APE1 DNA-(apurinic or apyrimidinic site) endonuclease in Plasmodium falciparum [O97240]

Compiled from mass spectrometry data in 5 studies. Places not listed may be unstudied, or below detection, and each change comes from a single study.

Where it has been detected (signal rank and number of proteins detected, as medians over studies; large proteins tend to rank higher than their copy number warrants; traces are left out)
  asexual blood stage (Plasmodium falciparum with Homo sapiens); rank 980 of 5900 (1 study)
  ookinetes; rank 630 of 1400 (1 study)
  gametocytes; rank 1500 of 4300 (1 study)
  cultured cells; rank 1400 of 3800 (2 studies, 1200 to 1600)
  stage V gametocytes; rank 1200 of 2300 (1 study)

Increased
  GD1 knockout vs wild type, day 3 — Plasmodium falciparum gametocytes in cultured human red blood cells — 1.7× (n=5)
  GD1 knockout vs wild type, day 5 — Plasmodium falciparum gametocytes in cultured human red blood cells — 1.7× (n=5)

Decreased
  DPL deletion vs wild type, day 6 — Plasmodium falciparum IGP2 gametocytes in cultured human red blood cells — 1.6× (n=4)
  DPL deletion vs wild type, day 9 — Plasmodium falciparum IGP2 gametocytes in cultured human red blood cells — 2.2× (n=4)
  DPL deletion vs wild type, day 12 — Plasmodium falciparum IGP2 gametocytes in cultured human red blood cells — 3.3× (n=4)